## Sus scrofa PLEKHF2 Pleckstrin homology and FYVE domain containing 2 [A0A287ASA9]

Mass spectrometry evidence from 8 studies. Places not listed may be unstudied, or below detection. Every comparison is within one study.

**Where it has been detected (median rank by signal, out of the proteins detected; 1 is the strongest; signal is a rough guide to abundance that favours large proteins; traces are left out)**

lung | rank 1400 of 2800 (2 studies, 510 to 2200)
liver | rank 2500 of 5600 (1 study)
lung | rank 3000 of 6100 (1 study)
pancreas | rank 3200 of 6500 (2 studies, 2100 to 4200)
pancreatic ductal organoids | rank 4500 of 8300 (1 study)
pituitary gland | rank 4200 of 6400 (1 study)